## A-kinase anchoring protein 8 (AKAP8) in Sus scrofa [F1SA04]

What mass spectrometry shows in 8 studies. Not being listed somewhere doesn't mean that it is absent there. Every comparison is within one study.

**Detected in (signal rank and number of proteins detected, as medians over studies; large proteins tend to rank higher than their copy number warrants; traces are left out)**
* endometrium	no. 1800 of 5100 (1 study)
* distal colon	no. 1500 of 3200 (1 study)
* duodenum	no. 1600 of 3500 (1 study)
* proximal colon	no. 1800 of 3500 (1 study)
* granulosa cells	no. 2100 of 4300 (1 study)
* ileum	no. 1900 of 3300 (1 study)
* pancreatic ductal organoids	no. 3100 of 8300 (1 study)
* peripheral blood mononuclear cells	no. 1800 of 2800 (1 study)
* pancreas	no. 3300 of 6900 (1 study)
* anterior pituitary cells	no. 3800 of 6400 (1 study)
* liver	no. 3900 of 5600 (1 study)